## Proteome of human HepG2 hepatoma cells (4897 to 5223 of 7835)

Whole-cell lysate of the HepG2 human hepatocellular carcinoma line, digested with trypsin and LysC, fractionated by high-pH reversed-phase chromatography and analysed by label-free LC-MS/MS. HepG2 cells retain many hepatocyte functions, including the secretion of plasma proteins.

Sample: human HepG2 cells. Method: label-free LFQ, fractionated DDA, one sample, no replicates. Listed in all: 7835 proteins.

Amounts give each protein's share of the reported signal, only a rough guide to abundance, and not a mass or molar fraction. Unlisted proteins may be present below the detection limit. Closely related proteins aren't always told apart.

- AKT2 non-specific serine/threonine protein kinase [A0A0U4CQG9] [9.2 ppm]
- ZMIZ1 Zinc finger MIZ domain-containing protein 1 [Q9ULJ6] [9.2 ppm]
- ERCC5 DNA excision repair protein ERCC-5 [P28715] [9.2 ppm]
- NSL1 Kinetochore-associated protein NSL1 homolog [Q96IY1] [9.2 ppm]
- EPB41L3 Erythrocyte membrane protein band 4.1 like 3 [A0A0A0MRA8] [9.2 ppm]
- ZNF574 Zinc finger protein 574 [Q6ZN55] [9.2 ppm]
- ITPKC Inositol-trisphosphate 3-kinase C [Q96DU7] [9.2 ppm]
- RAB24 Ras-related protein Rab-24 [Q969Q5] [9.2 ppm]
- LAGE3 EKC/KEOPS complex subunit LAGE3 [Q14657] [9.1 ppm]
- EMSY BRCA2-interacting transcriptional repressor EMSY [Q7Z589] [9.1 ppm]
- B4DLY4 Aconitate hydratase, mitochondrial [9.1 ppm]
- NEK3 Serine/threonine-protein kinase Nek3 [P51956] [9.1 ppm]
- GPATCH1 G patch domain-containing protein 1 [Q9BRR8] [9.1 ppm]
- ORMDL3 ORM1-like protein 3 [Q8N138] [9.1 ppm]
- KIAA1671 Uncharacterized protein KIAA1671 [Q9BY89] [9.1 ppm]
- FXYD2 Sodium/potassium-transporting ATPase subunit gamma [P54710] [9.1 ppm]
- GLT8D1 Glycosyltransferase 8 domain-containing protein 1 [Q68CQ7] [9.1 ppm]
- BSDC1 BSD domain-containing protein 1 [Q9NW68] [9.1 ppm]
- USP4 Ubiquitin carboxyl-terminal hydrolase 4 [Q13107] [9.1 ppm]
- SP1 Transcription factor Sp1 [P08047] [9.1 ppm]
- RAD1 Cell cycle checkpoint protein RAD1 [O60671] [9.1 ppm]
- UBA7 Ubiquitin-like modifier-activating enzyme 7 [P41226] [9.1 ppm]
- BRAT1 Integrator complex assembly factor BRAT1 [Q6PJG6] [9.1 ppm]
- SLC12A7 Solute carrier family 12 member 7 [Q9Y666] [9.1 ppm]
- ETNK1 Ethanolamine kinase 1 [Q9HBU6] [9 ppm]
- TRIM32 E3 ubiquitin-protein ligase TRIM32 [Q13049] [9 ppm]
- AFG2B ATPase family gene 2 protein homolog B [Q9BVQ7] [9 ppm]
- ITPKA Inositol-trisphosphate 3-kinase A [P23677] [9 ppm]
- GPATCH11 G patch domain-containing protein 11 [Q8N954] [9 ppm]
- KATNB1 Katanin p80 WD40 repeat-containing subunit B1 [Q9BVA0] [9 ppm]
- ALG10/ALG10B Dol-P-Glc:Glc(2)Man(9)GlcNAc(2)-PP-Dol alpha-1,2-glucosyltransferase [Q5BKT4] [9 ppm]
- CTTNBP2NL CTTNBP2 N-terminal-like protein [Q9P2B4] [9 ppm]
- CNOT6L CCR4-NOT transcription complex subunit 6-like [Q96LI5] [9 ppm]
- FBXO7 F-box only protein 7 [Q9Y3I1] [9 ppm]
- PYCARD Apoptosis-associated speck-like protein containing a CARD [Q9ULZ3] [9 ppm]
- MYORG Myogenesis-regulating glycosidase [Q6NSJ0] [9 ppm]
- CASP10 Caspase-10 [Q92851] [9 ppm]
- COQ8B Atypical kinase COQ8B, mitochondrial [Q96D53] [9 ppm]
- UBE2Q1 Ubiquitin-conjugating enzyme E2 Q1 [Q7Z7E8] [9 ppm]
- TYMS Thymidylate synthase [P04818] [9 ppm]
- USP28 Ubiquitin carboxyl-terminal hydrolase 28 [Q96RU2] [9 ppm]
- CRBN Protein cereblon [Q96SW2] [9 ppm]
- CC2D1B Coiled-coil and C2 domain-containing protein 1B [H7C1U3] [9 ppm]
- RAB8B Ras-related protein Rab-8B [Q92930] [9 ppm]
- B4DWS9 cDNA FLJ57640, highly similar to Serpin B5 [9 ppm]
- AHR Aryl hydrocarbon receptor [P35869] [9 ppm]
- SULT1A2 Sulfotransferase 1A2 [P50226] [8.9 ppm]
- RPL39/RPL39P5 Large ribosomal subunit protein eL39 [P62891] [8.9 ppm]
- SZRD1 SUZ RNA-binding domain-containing [Q7Z422] [8.9 ppm]
- CHST13 Carbohydrate sulfotransferase 13 [Q8NET6] [8.9 ppm]
- CRELD1 Protein disulfide isomerase CRELD1 [Q96HD1] [8.9 ppm]
- YRDC Threonylcarbamoyl-AMP synthase [Q86U90] [8.9 ppm]
- B7Z286 SH3 and PX domain-containing protein 2B [8.9 ppm]
- TMEM115 Transmembrane protein 115 [Q12893] [8.9 ppm]
- PIGO GPI ethanolamine phosphate transferase 3, catalytic subunit [Q8TEQ8] [8.9 ppm]
- MTRF1L Peptide chain release factor 1-like, mitochondrial [Q9UGC7] [8.9 ppm]
- MRPS21 Small ribosomal subunit protein bS21m [P82921] [8.9 ppm]
- NKIRAS2 NF-kappa-B inhibitor-interacting Ras-like protein 2 [Q9NYR9] [8.9 ppm]
- DDHD2 Triacylglycerol hydrolase DDHD2 [O94830] [8.9 ppm]
- TRIM15 E3 ubiquitin-protein ligase TRIM15 [Q9C019] [8.9 ppm]
- BUD31 Protein BUD31 homolog [P41223] [8.8 ppm]
- NR2F2 COUP transcription factor 2 [P24468] [8.8 ppm]
- AP1AR AP-1 complex-associated regulatory protein [Q63HQ0] [8.8 ppm]
- TTI2 TELO2-interacting protein 2 [Q6NXR4] [8.8 ppm]
- ZNF428 Zinc finger protein 428 [Q96B54] [8.8 ppm]
- IKBKB Inhibitor of nuclear factor kappa-B kinase subunit beta [O14920] [8.8 ppm]
- NBEAL2 Neurobeachin-like protein 2 [Q6ZNJ1] [8.8 ppm]
- SGPP1 Sphingosine-1-phosphate phosphatase 1 [Q9BX95] [8.8 ppm]
- H7C417 CRAL-TRIO domain-containing protein [8.8 ppm]
- YIPF4 Protein YIPF4 [Q9BSR8] [8.8 ppm]
- RSPRY1 RING finger and SPRY domain-containing protein 1 [Q96DX4] [8.8 ppm]
- AP1S2 AP-1 complex subunit sigma-2 [P56377] [8.8 ppm]
- UBL7 Ubiquitin-like protein 7 [Q96S82] [8.8 ppm]
- TNFRSF21 Tumor necrosis factor receptor superfamily member 21 [O75509] [8.7 ppm]
- HUS1 Checkpoint protein HUS1 [O60921] [8.7 ppm]
- SNRNP27 U4/U6.U5 small nuclear ribonucleoprotein 27 kDa protein [Q8WVK2] [8.7 ppm]
- MCRIP2 MAPK regulated corepressor interacting protein 2 [Q9BUT9] [8.7 ppm]
- SLIT1 Slit homolog 1 protein [O75093] [8.7 ppm]
- ALG8 Dolichyl pyrophosphate Glc1Man9GlcNAc2 alpha-1,3-glucosyltransferase [Q9BVK2] [8.7 ppm]
- SUPT7L STAGA complex 65 subunit gamma [O94864] [8.7 ppm]
- EP300 Histone acetyltransferase p300 [Q09472] [8.7 ppm]
- ZBTB8OS Protein archease [Q8IWT0] [8.7 ppm]
- PTPMT1 Phosphatidylglycerophosphatase and protein-tyrosine phosphatase 1 [Q8WUK0] [8.7 ppm]
- LRIF1 Ligand-dependent nuclear receptor-interacting factor 1 [Q5T3J3] [8.6 ppm]
- KIFC1 Kinesin-like protein KIFC1 [Q9BW19] [8.6 ppm]
- NUP42 Nucleoporin NUP42 [O15504] [8.6 ppm]
- PRKD2 Serine/threonine-protein kinase D2 [Q9BZL6] [8.6 ppm]
- NCR3LG1 Natural cytotoxicity triggering receptor 3 ligand 1 [Q68D85] [8.6 ppm]
- C4BPA C4b-binding protein alpha chain [P04003] [8.6 ppm]
- TEAD3 Transcriptional enhancer factor TEF-5 [Q99594] [8.6 ppm]
- PTDSS1 Phosphatidylserine synthase 1 [P48651] [8.6 ppm]
- ZNF593 Zinc finger protein 593 [O00488] [8.6 ppm]
- SCAP Sterol regulatory element-binding protein cleavage-activating protein [Q12770] [8.6 ppm]
- RALGAPA2 Ral GTPase-activating protein subunit alpha-2 [Q2PPJ7] [8.6 ppm]
- SESTD1 SEC14 domain and spectrin repeat-containing protein 1 [Q86VW0] [8.6 ppm]
- ZNHIT6 Box C/D snoRNA protein 1 [Q9NWK9] [8.6 ppm]
- MLX Max-like protein X [Q9UH92] [8.6 ppm]
- GM2A Ganglioside GM2 activator [P17900] [8.6 ppm]
- TMPPE Transmembrane protein with metallophosphoesterase domain [Q6ZT21] [8.6 ppm]
- PRIM1 DNA primase small subunit [P49642] [8.6 ppm]
- TMEM179B Transmembrane protein 179B [Q7Z7N9] [8.6 ppm]
- UGT8 2-hydroxyacylsphingosine 1-beta-galactosyltransferase [Q16880] [8.6 ppm]
- TMEM131 Transmembrane protein 131 [Q92545] [8.6 ppm]
- MON1B Vacuolar fusion protein MON1 homolog B [Q7L1V2] [8.5 ppm]
- CDK13 Cyclin-dependent kinase 13 [Q14004] [8.5 ppm]
- SPECC1 Cytospin-B [Q5M775] [8.5 ppm]
- RP2 Protein XRP2 [O75695] [8.5 ppm]
- AFF4 AF4/FMR2 family member 4 [Q9UHB7] [8.5 ppm]
- CALCOCO2 Calcium-binding and coiled-coil domain-containing protein 2 [Q13137] [8.5 ppm]
- STK11IP Serine/threonine-protein kinase 11-interacting protein [Q8N1F8] [8.5 ppm]
- NEDD1 Protein NEDD1 [Q8NHV4] [8.5 ppm]
- DDX3Y ATP-dependent RNA helicase DDX3Y [O15523] [8.5 ppm]
- BLOC1S3 Biogenesis of lysosome-related organelles complex 1 subunit 3 [Q6QNY0] [8.5 ppm]
- RCCD1 RCC1 domain-containing protein 1 [A6NED2] [8.5 ppm]
- NME6 Nucleoside diphosphate kinase 6 [O75414] [8.5 ppm]
- ARK2N Protein ARK2N [Q96B23] [8.5 ppm]
- ATR Serine/threonine-protein kinase ATR [Q13535] [8.5 ppm]
- NR2C2AP Nuclear receptor 2C2-associated protein [Q86WQ0] [8.5 ppm]
- PSMG4 Proteasome assembly chaperone 4 [Q5JS54] [8.4 ppm]
- ENGASE Cytosolic endo-beta-N-acetylglucosaminidase [Q8NFI3] [8.4 ppm]
- EXOC3L4 Exocyst complex component 3-like protein 4 [Q17RC7] [8.4 ppm]
- PHF2 Lysine-specific demethylase PHF2 [O75151] [8.4 ppm]
- CUX1 Homeobox protein cut-like 1 [P39880] [8.4 ppm]
- TRAPPC5 Trafficking protein particle complex subunit 5 [Q8IUR0] [8.4 ppm]
- RANBP6 Ran-binding protein 6 [O60518] [8.4 ppm]
- A8K0P2 inorganic diphosphatase [8.4 ppm]
- SLC6A11 Sodium- and chloride-dependent GABA transporter 3 [P48066] [8.4 ppm]
- FLVCR1 Choline/ethanolamine transporter FLVCR1 [Q9Y5Y0] [8.4 ppm]
- FOXP1 Forkhead box P1 [A0A3B3IRS5] [8.4 ppm]
- FAM210A Protein FAM210A [Q96ND0] [8.4 ppm]
- FBXO38 F-box only protein 38 [Q6PIJ6] [8.4 ppm]
- B3GALT6 Beta-1,3-galactosyltransferase 6 [Q96L58] [8.3 ppm]
- SMAD5 Mothers against decapentaplegic homolog 5 [Q99717] [8.3 ppm]
- RC3H1 Roquin-1 [Q5TC82] [8.3 ppm]
- CANT1 Soluble calcium-activated nucleotidase 1 [Q8WVQ1] [8.3 ppm]
- NDUFC1 NADH dehydrogenase [ubiquinone] 1 subunit C1, mitochondrial [O43677] [8.3 ppm]
- BAG1 BAG family molecular chaperone regulator 1 [Q99933] [8.3 ppm]
- HPS3 BLOC-2 complex member HPS3 [Q969F9] [8.3 ppm]
- ZNF217 Zinc finger protein 217 [O75362] [8.3 ppm]
- CD74 HLA class II histocompatibility antigen gamma chain [P04233] [8.3 ppm]
- PALS1 Protein PALS1 [Q8N3R9] [8.3 ppm]
- KLHDC4 Kelch domain-containing protein 4 [Q8TBB5] [8.3 ppm]
- POLR2I DNA-directed RNA polymerase II subunit RPB9 [P36954] [8.3 ppm]
- CENATAC Centrosomal AT-AC splicing factor [Q86UT8] [8.3 ppm]
- TBC1D22A TBC1 domain family member 22A [Q8WUA7] [8.3 ppm]
- BLOC1S4 Biogenesis of lysosome-related organelles complex 1 subunit 4 [Q9NUP1] [8.3 ppm]
- EZH2 Histone-lysine N-methyltransferase EZH2 [Q15910] [8.3 ppm]
- NRM Nurim [Q8IXM6] [8.3 ppm]
- ARID3B AT-rich interactive domain-containing protein 3B [Q8IVW6] [8.3 ppm]
- FHIT Bis(5'-adenosyl)-triphosphatase [P49789] [8.3 ppm]
- CRLF1 Cytokine receptor-like factor 1 [O75462] [8.2 ppm]
- RPS6KA4 Ribosomal protein S6 kinase alpha-4 [O75676] [8.2 ppm]
- CSNK1D Casein kinase I isoform delta [P48730] [8.2 ppm]
- SH3BGRL Adapter SH3BGRL [O75368] [8.2 ppm]
- EXD2 Exonuclease 3'-5' domain-containing protein 2 [Q9NVH0] [8.2 ppm]
- TAF9 Transcription initiation factor TFIID subunit 9 [Q16594] [8.2 ppm]
- MT-ND4 NADH-ubiquinone oxidoreductase chain 4 [P03905] [8.2 ppm]
- NME4 Nucleoside diphosphate kinase, mitochondrial [O00746] [8.2 ppm]
- CHCHD5 Coiled-coil-helix-coiled-coil-helix domain-containing protein 5 [Q9BSY4] [8.2 ppm]
- B4DN17 Methenyltetrahydrofolate synthase domain-containing protein [8.2 ppm]
- YJU2 Splicing factor YJU2 [Q9BW85] [8.2 ppm]
- ARL8A ADP-ribosylation factor-like protein 8A [Q96BM9] [8.2 ppm]
- COMMD5 COMM domain-containing protein 5 [Q9GZQ3] [8.1 ppm]
- RAPH1 Ras association (RalGDS/AF-6) and pleckstrin homology domains 1 [C9K0J5] [8.1 ppm]
- MYBPC3 Myosin-binding protein C, cardiac-type [Q14896] [8.1 ppm]
- ECE1 Endothelin-converting enzyme 1 [P42892] [8.1 ppm]
- SH3PXD2B SH3 and PX domain-containing protein 2B [A1X283] [8.1 ppm]
- RTF2 Replication termination factor 2 [Q9BY42] [8.1 ppm]
- GINS2 DNA replication complex GINS protein PSF2 [Q9Y248] [8.1 ppm]
- IFT25 Intraflagellar transport protein 25 homolog [Q9Y547] [8.1 ppm]
- TTL Tubulin--tyrosine ligase [Q8NG68] [8.1 ppm]
- NTAN1 Protein N-terminal asparagine amidohydrolase [Q96AB6] [8.1 ppm]
- FNBP1 Formin-binding protein 1 [Q96RU3] [8.1 ppm]
- B3GLCT Beta-1,3-glucosyltransferase [Q6Y288] [8 ppm]
- NRF1 Nuclear respiratory factor 1 [Q16656] [8 ppm]
- SENP1 Sentrin-specific protease 1 [Q9P0U3] [8 ppm]
- METTL15 12S rRNA N(4)-cytidine methyltransferase METTL15 [A6NJ78] [8 ppm]
- OPTN Optineurin [Q96CV9] [8 ppm]
- GPX7 Glutathione peroxidase 7 [Q96SL4] [8 ppm]
- ZNF148 Zinc finger protein 148 [Q9UQR1] [8 ppm]
- RALY RNA-binding protein Raly [Q9UKM9] [8 ppm]
- TBCEL Tubulin-specific chaperone cofactor E-like protein [Q5QJ74] [8 ppm]
- AGPAT1 1-acyl-sn-glycerol-3-phosphate acyltransferase alpha [Q99943] [8 ppm]
- OSTF1 Osteoclast-stimulating factor 1 [Q92882] [8 ppm]
- MIEF1 Mitochondrial dynamics protein MIEF1 [Q9NQG6] [8 ppm]
- EGLN1 Egl nine homolog 1 [Q9GZT9] [8 ppm]
- PINX1 PIN2/TERF1-interacting telomerase inhibitor 1 [Q96BK5] [8 ppm]
- TAOK2 Serine/threonine-protein kinase TAO2 [Q9UL54] [8 ppm]
- GBP2 Guanylate-binding protein 2 [P32456] [7.9 ppm]
- NECTIN3 Nectin-3 [Q9NQS3] [7.9 ppm]
- TMEM160 Transmembrane protein 160 [Q9NX00] [7.9 ppm]
- ARHGEF11 Rho guanine nucleotide exchange factor 11 [O15085] [7.9 ppm]
- EXOC6 Exocyst complex component 6 [Q8TAG9] [7.9 ppm]
- ESRP2 Epithelial splicing regulatory protein 2 [Q9H6T0] [7.9 ppm]
- NXT1 NTF2-related export protein 1 [Q9UKK6] [7.9 ppm]
- TTC13 Tetratricopeptide repeat protein 13 [Q8NBP0] [7.9 ppm]
- AGO3 Protein argonaute-3 [Q9H9G7] [7.9 ppm]
- B3KVU7 cDNA FLJ41544 fis, clone CERVX2002430, highly similar to Vesicle-associated membrane protein-associated protein B/C [7.9 ppm]
- UCKL1 Uridine-cytidine kinase-like 1 [Q9NWZ5] [7.9 ppm]
- EOGT EGF domain-specific O-linked N-acetylglucosamine transferase [Q5NDL2] [7.9 ppm]
- MAP3K4 Mitogen-activated protein kinase kinase kinase 4 [Q9Y6R4] [7.9 ppm]
- ZCCHC9 Zinc finger CCHC domain-containing protein 9 [Q8N567] [7.9 ppm]
- RBM15B Putative RNA-binding protein 15B [Q8NDT2] [7.9 ppm]
- RBM45 RNA-binding protein 45 [Q8IUH3] [7.9 ppm]
- PFKFB4 6-phosphofructo-2-kinase/fructose-2,6-bisphosphatase 4 [Q16877] [7.9 ppm]
- STAT6 Signal transducer and activator of transcription 6 [P42226] [7.9 ppm]
- HERC1 Probable E3 ubiquitin-protein ligase HERC1 [Q15751] [7.8 ppm]
- COQ7 NADPH-dependent 3-demethoxyubiquinone 3-hydroxylase, mitochondrial [Q99807] [7.8 ppm]
- IPO13 Importin-13 [O94829] [7.8 ppm]
- AFTPH Aftiphilin [Q6ULP2] [7.8 ppm]
- ANK3 Ankyrin-3 [Q12955] [7.8 ppm]
- GSE1 Genetic suppressor element 1 [Q14687] [7.8 ppm]
- SIL1 Nucleotide exchange factor SIL1 [Q9H173] [7.8 ppm]
- MATN3 Matrilin-3 [O15232] [7.8 ppm]
- PTDSS2 Phosphatidylserine synthase 2 [Q9BVG9] [7.8 ppm]
- ATRN Attractin [O75882] [7.8 ppm]
- H7C0S8 Argininosuccinate lyase [7.8 ppm]
- WWP2 NEDD4-like E3 ubiquitin-protein ligase WWP2 [O00308] [7.8 ppm]
- HMCES Abasic site processing protein HMCES [Q96FZ2] [7.8 ppm]
- ARB2A Cotranscriptional regulator ARB2A [Q8WUF8] [7.8 ppm]
- CHM Rab proteins geranylgeranyltransferase component A 1 [P24386] [7.8 ppm]
- NFYA Nuclear transcription factor Y subunit alpha [P23511] [7.8 ppm]
- ZNF629 Zinc finger protein 629 [Q9UEG4] [7.8 ppm]
- MRPL35 Large ribosomal subunit protein bL35m [Q9NZE8] [7.8 ppm]
- CEP76 Centrosomal protein of 76 kDa [Q8TAP6] [7.7 ppm]
- MTCL2 Microtubule cross-linking factor 2 [O94964] [7.7 ppm]
- DGCR8 Microprocessor complex subunit DGCR8 [Q8WYQ5] [7.7 ppm]
- CDC26 Anaphase-promoting complex subunit CDC26 [Q8NHZ8] [7.7 ppm]
- MAP2K7 Dual specificity mitogen-activated protein kinase kinase 7 [O14733] [7.7 ppm]
- CYSTM1 Cysteine-rich and transmembrane domain-containing protein 1 [Q9H1C7] [7.7 ppm]
- SLC38A5 Sodium-coupled neutral amino acid transporter 5 [Q8WUX1] [7.7 ppm]
- SLFN11 Schlafen family member 11 [Q7Z7L1] [7.7 ppm]
- PDK1 [Pyruvate dehydrogenase (acetyl-transferring)] kinase isozyme 1, mitochondrial [Q15118] [7.7 ppm]
- PUSL1 tRNA pseudouridine synthase-like 1 [Q8N0Z8] [7.7 ppm]
- NHLRC3 NHL repeat-containing protein 3 [Q5JS37] [7.7 ppm]
- RTL8C/RTL8A/RTL8B Retrotransposon Gag-like protein 8C [A6ZKI3] [7.6 ppm]
- ZC3H6 Zinc finger CCCH domain-containing protein 6 [P61129] [7.6 ppm]
- ZNF579 Zinc finger protein 579 [Q8NAF0] [7.6 ppm]
- VPS39 Vam6/Vps39-like protein [Q96JC1] [7.6 ppm]
- CKS1B Cyclin-dependent kinases regulatory subunit 1 [P61024] [7.6 ppm]
- SLC16A10 Monocarboxylate transporter 10 [Q8TF71] [7.6 ppm]
- TP53BP2 Apoptosis-stimulating of p53 protein 2 [Q13625] [7.6 ppm]
- AKT1 RAC-alpha serine/threonine-protein kinase [P31749] [7.6 ppm]
- LETMD1 LETM1 domain-containing protein 1 [Q6P1Q0] [7.6 ppm]
- TNRC18 Trinucleotide repeat-containing gene 18 protein [O15417] [7.6 ppm]
- PPP1R11 E3 ubiquitin-protein ligase PPP1R11 [O60927] [7.6 ppm]
- TRAPPC6B Trafficking protein particle complex subunit 6B [Q86SZ2] [7.6 ppm]
- ADARB1 Double-stranded RNA-specific editase 1 [P78563] [7.6 ppm]
- PUS7L Pseudouridylate synthase PUS7L [Q9H0K6] [7.6 ppm]
- ZFHX3 Zinc finger homeobox protein 3 [Q15911] [7.6 ppm]
- RUNX1 Runt-related transcription factor 1 [Q01196] [7.6 ppm]
- PRPF18 Pre-mRNA-splicing factor 18 [Q99633] [7.6 ppm]
- AKAP10 A-kinase anchor protein 10, mitochondrial [O43572] [7.6 ppm]
- TRIM4 E3 ubiquitin-protein ligase TRIM4 [Q9C037] [7.5 ppm]
- ASAP2 Arf-GAP with SH3 domain, ANK repeat and PH domain-containing protein 2 [O43150] [7.5 ppm]
- PRUNE1 Exopolyphosphatase PRUNE1 [Q86TP1] [7.5 ppm]
- TAF8 Transcription initiation factor TFIID subunit 8 [Q7Z7C8] [7.5 ppm]
- SDHAF4 Succinate dehydrogenase assembly factor 4, mitochondrial [Q5VUM1] [7.5 ppm]
- MST1 Hepatocyte growth factor-like protein [P26927] [7.5 ppm]
- CD55 Complement decay-accelerating factor [P08174] [7.5 ppm]
- HSPBAP1 HSPB1-associated protein 1 [Q96EW2] [7.5 ppm]
- PTPRG Receptor-type tyrosine-protein phosphatase gamma [P23470] [7.5 ppm]
- DSC3 Desmocollin-3 [Q14574] [7.5 ppm]
- ATP11C Phospholipid-transporting ATPase IG [Q8NB49] [7.5 ppm]
- A8K6D4 NAD kinase [7.5 ppm]
- POP4 Ribonuclease P protein subunit p29 [O95707] [7.5 ppm]
- NT5C3B 7-methylguanosine phosphate-specific 5'-nucleotidase [Q969T7] [7.5 ppm]
- NME3 Nucleoside diphosphate kinase 3 [Q13232] [7.4 ppm]
- MTIF3 Translation initiation factor IF-3, mitochondrial [Q9H2K0] [7.4 ppm]
- NFIL3 Nuclear factor interleukin-3-regulated protein [Q16649] [7.4 ppm]
- LRCH1 Leucine-rich repeat and calponin homology domain-containing protein 1 [Q9Y2L9] [7.4 ppm]
- GALNT4 Polypeptide N-acetylgalactosaminyltransferase 4 [Q8N4A0] [7.4 ppm]
- PTPN6 Tyrosine-protein phosphatase non-receptor type 6 [P29350] [7.4 ppm]
- GLCE D-glucuronyl C5-epimerase [O94923] [7.4 ppm]
- HSPG2 Basement membrane-specific heparan sulfate proteoglycan core protein [P98160] [7.4 ppm]
- NSMCE1 Non-structural maintenance of chromosomes element 1 homolog [Q8WV22] [7.4 ppm]
- KAT2A Histone acetyltransferase KAT2A [Q92830] [7.4 ppm]
- PTOV1 Prostate tumor-overexpressed gene 1 protein [Q86YD1] [7.4 ppm]
- ULK1 Serine/threonine-protein kinase ULK1 [O75385] [7.4 ppm]
- PHLDB1 Pleckstrin homology-like domain family B member 1 [Q86UU1] [7.4 ppm]
- PCGF2 Polycomb group RING finger protein 2 [P35227] [7.4 ppm]
- PLEKHA6 Pleckstrin homology domain-containing family A member 6 [Q9Y2H5] [7.4 ppm]
- FAM98C Protein FAM98C [Q17RN3] [7.4 ppm]
- ATAT1 Alpha-tubulin N-acetyltransferase 1 [Q5SQI0] [7.3 ppm]
- SGTB Small glutamine-rich tetratricopeptide repeat-containing protein beta [Q96EQ0] [7.3 ppm]
- BRPF1 Peregrin [P55201] [7.3 ppm]
- MED16 Mediator of RNA polymerase II transcription subunit 16 [Q9Y2X0] [7.3 ppm]
- MLKL Mixed lineage kinase domain-like protein [Q8NB16] [7.3 ppm]
- SPG21 Maspardin [Q9NZD8] [7.3 ppm]
- PARL Presenilin-associated rhomboid-like protein, mitochondrial [Q9H300] [7.3 ppm]
- LRRC8E Volume-regulated anion channel subunit LRRC8E [Q6NSJ5] [7.3 ppm]
- CEP250 Centrosome-associated protein CEP250 [Q9BV73] [7.3 ppm]
- TOR4A Torsin-4A [Q9NXH8] [7.3 ppm]
- MTFR1L Mitochondrial fission regulator 1-like [Q9H019] [7.3 ppm]
- EEPD1 Endonuclease/exonuclease/phosphatase family domain-containing protein 1 [Q7L9B9] [7.3 ppm]
- WDFY3 WD repeat and FYVE domain-containing protein 3 [Q8IZQ1] [7.3 ppm]
- PRC1 Protein regulator of cytokinesis 1 [O43663] [7.3 ppm]
- GXYLT1 Glucoside xylosyltransferase 1 [Q4G148] [7.3 ppm]
- EAF1 ELL-associated factor 1 [Q96JC9] [7.3 ppm]
- CORO2A Coronin-2A [Q92828] [7.3 ppm]
- KCTD5 BTB/POZ domain-containing protein KCTD5 [Q9NXV2] [7.3 ppm]
- SH3BP2 SH3 domain-binding protein 2 [P78314] [7.3 ppm]
- COPRS Coordinator of PRMT5 and differentiation stimulator [Q9NQ92] [7.3 ppm]
- UPP1 Uridine phosphorylase 1 [Q16831] [7.3 ppm]
- PRKAR1B cAMP-dependent protein kinase type I-beta regulatory subunit [P31321] [7.3 ppm]
- NRBF2 Nuclear receptor-binding factor 2 [Q96F24] [7.3 ppm]
- TRAPPC1 Trafficking protein particle complex subunit 1 [Q9Y5R8] [7.3 ppm]
- A8K8U3 Calcium-transporting ATPase [7.3 ppm]
- BRMS1L Breast cancer metastasis-suppressor 1-like protein [Q5PSV4] [7.3 ppm]
- XPO6 Exportin-6 [Q96QU8] [7.3 ppm]
- DYNLT3 Dynein light chain Tctex-type 3 [P51808] [7.2 ppm]
- DROSHA Ribonuclease 3 [Q9NRR4] [7.2 ppm]
- WWC2 Protein WWC2 [Q6AWC2] [7.2 ppm]
- FBLIM1 Filamin-binding LIM protein 1 [Q8WUP2] [7.2 ppm]
- THBS1 Thrombospondin-1 [P07996] [7.2 ppm]
- TRIO Triple functional domain protein [O75962] [7.2 ppm]
- FRRS1 Ferric-chelate reductase 1 [Q6ZNA5] [7.2 ppm]
- SERINC3 Serine incorporator 3 [Q13530] [7.2 ppm]
- HAUS5 HAUS augmin-like complex subunit 5 [O94927] [7.2 ppm]
- SLC20A2 Sodium-dependent phosphate transporter 2 [Q08357] [7.2 ppm]
- ARIH2 E3 ubiquitin-protein ligase ARIH2 [O95376] [7.2 ppm]
- ARAF Serine/threonine-protein kinase A-Raf [P10398] [7.2 ppm]
- UBE2B Ubiquitin-conjugating enzyme E2 B [P63146] [7.2 ppm]
- TMEM259 Membralin [Q4ZIN3] [7.2 ppm]
- ACBD5 Acyl-CoA-binding domain-containing protein 5 [Q5T8D3] [7.2 ppm]
- MAPT Microtubule-associated protein tau [P10636] [7.2 ppm]
- STX3 Syntaxin-3 [Q13277] [7.2 ppm]